# Phosphatidylinositol-3-phosphatase SAC1 (SACM1L), Bos taurus

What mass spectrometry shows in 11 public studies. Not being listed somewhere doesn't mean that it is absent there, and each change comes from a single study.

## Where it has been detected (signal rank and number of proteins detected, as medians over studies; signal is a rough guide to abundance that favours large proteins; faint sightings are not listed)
• embryo: rank 290 of 1700 (1 study)
• 8-12 cell embryo: rank 300 of 1600 (1 study)
• kidney: rank 700 of 5200 (1 study)
• 4-6 cell embryo: rank 400 of 1600 (1 study)
• myoblasts: rank 1300 of 4800 (1 study)
• milk somatic cells: rank 760 of 1500 (1 study)
• arcuate nucleus: rank 1400 of 4300 (1 study)
• anterior pituitary: rank 1500 of 3800 (1 study)
• blastocyst: rank 1100 of 2200 (2 studies, 1000 to 1300)
• rumen epithelium: rank 1500 of 3000 (1 study)
• granulosa cells: rank 1900 of 4100 (1 study)
• testis: rank 2300 of 4400 (1 study)

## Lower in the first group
• blastocyst vs 8-12 cell stage — pools of 4 in vivo-developed embryos from Holstein donor cows — 4.1× (n=4)